== Ubiquinol-cytochrome c reductase complex assembly factor 6 (LOC691921), Rattus norvegicus ==

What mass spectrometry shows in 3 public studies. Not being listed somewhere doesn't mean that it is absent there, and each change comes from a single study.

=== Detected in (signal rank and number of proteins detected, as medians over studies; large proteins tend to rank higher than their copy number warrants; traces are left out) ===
  heart left ventricle	rank 1900 of 3300 (1 study)
  left ventricle	rank 2600 of 5400 (1 study)
  right ventricle	rank 3000 of 5300 (1 study)
  right atrium	rank 3800 of 5700 (1 study)
  heart	rank 4400 of 6700 (1 study)